**Cyt-c1L Cytochrome c1, heme protein, mitochondrial, Drosophila melanogaster**

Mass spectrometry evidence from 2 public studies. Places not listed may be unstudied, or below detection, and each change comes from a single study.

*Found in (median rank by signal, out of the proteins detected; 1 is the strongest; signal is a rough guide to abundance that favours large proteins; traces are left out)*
- testis: rank 950 of 5700 (1 study)

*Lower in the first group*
- P. entomophila infection (6 h) vs uninfected, in dissected guts of adult male Drosophila melanogaster: 2.1× (n=5)
- P. entomophila infection (16 h) vs uninfected, in dissected guts of adult male Drosophila melanogaster: 1.7× (n=5)